GRAM domain-containing protein 2B (Gramd2b) in Rattus norvegicus

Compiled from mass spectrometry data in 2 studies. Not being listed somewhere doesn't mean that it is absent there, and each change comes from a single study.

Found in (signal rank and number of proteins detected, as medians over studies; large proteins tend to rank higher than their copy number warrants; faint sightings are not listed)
* INS-1E cells	rank 2900 of 10000 (1 study)

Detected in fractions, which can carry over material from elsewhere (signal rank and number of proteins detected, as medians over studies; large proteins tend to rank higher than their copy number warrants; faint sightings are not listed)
* INS-1E cells, membranes	rank 1400 of 9300 (1 study)
* INS-1E cells, nucleus	rank 1900 of 9300 (1 study)

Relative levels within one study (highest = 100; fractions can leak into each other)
* fractions of INS-1E cells: membranes 100, nucleus 84, whole 38

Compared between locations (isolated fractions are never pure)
* Rattus norvegicus INS-1E cells; membrane fraction vs total lysate: 2.1x higher (n=3)
* Rattus norvegicus INS-1E cells; nucleus vs total lysate: 2x higher (n=3)

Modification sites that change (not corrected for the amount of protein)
* S85 phosphorylation (Q5FVG8): differentiated rat L6 myotubes; aripiprazole vs untreated: 2x lower (n=4)